# Phosphatidylcholine transfer protein (C06H2.2) in Caenorhabditis elegans

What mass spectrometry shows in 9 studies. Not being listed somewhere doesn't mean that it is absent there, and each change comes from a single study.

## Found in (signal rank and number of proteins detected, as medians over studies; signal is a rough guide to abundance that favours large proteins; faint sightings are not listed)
- young adult; no. 2500 of 5400 (1 study)
- whole animal; no. 2700 of 5500 (2 studies, 1800 to 3500)
- whole organism; no. 2700 of 5100 (3 studies, 1400 to 3000)
- whole body; no. 3200 of 5000 (2 studies, 3100 to 3200)

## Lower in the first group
- insoluble fraction of lysate from non-synchronized hsp-17 deletion Caenorhabditis elegans heated at 37 °C | added Sip1 vs no added chaperone | 2.3-fold (n=4)
- whole adult C. elegans worms | day 5 vs day 1 of adulthood, wild type | 2.3-fold (n=4)